**Canis lupus IST1 homolog (IST1)**

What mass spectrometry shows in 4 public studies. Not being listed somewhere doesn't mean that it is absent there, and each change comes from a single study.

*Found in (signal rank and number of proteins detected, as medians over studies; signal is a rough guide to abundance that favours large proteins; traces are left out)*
- endothelial colony-forming cells; #2200 of 7200 (1 study)

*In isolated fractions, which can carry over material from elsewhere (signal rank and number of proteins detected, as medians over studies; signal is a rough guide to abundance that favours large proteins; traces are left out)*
- dog uterine stromal cells, extracellular vesicles; #90 of 2200 (1 study)
- MDCK cells, extracellular vesicles; #80 of 780 (1 study)

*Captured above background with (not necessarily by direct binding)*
- streptavidin pull-downs of APEX2 proximity-labelled proteins from MDCK-II cells | Pals1-APEX2-EGFP (0 min) vs NES-APEX2 control | 2.3× (n=4)